# glgC Glucose-1-phosphate adenylyltransferase in Streptococcus pneumoniae [B2IPY6]

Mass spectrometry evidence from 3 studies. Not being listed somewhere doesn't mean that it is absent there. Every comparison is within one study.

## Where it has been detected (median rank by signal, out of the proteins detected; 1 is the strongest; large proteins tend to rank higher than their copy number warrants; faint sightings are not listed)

cultured cells	#490 of 1000 (3 studies, 100 to 890)

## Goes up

cultures of Streptococcus pneumoniae strain 947; galactose vs glucose as sugar in RPMI: 1.5x (n=6)

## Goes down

cultures of Streptococcus pneumoniae strain 4559; RPMI with glucose vs serum: 6.4x (n=6)
cultures of Streptococcus pneumoniae strain 4559; RPMI with galactose vs serum: 4.3x (n=6)
cultures of Streptococcus pneumoniae strain 947; RPMI with glucose vs serum: 5x (n=6)
cultures of Streptococcus pneumoniae strain 947; RPMI with galactose vs serum: 3x (n=6)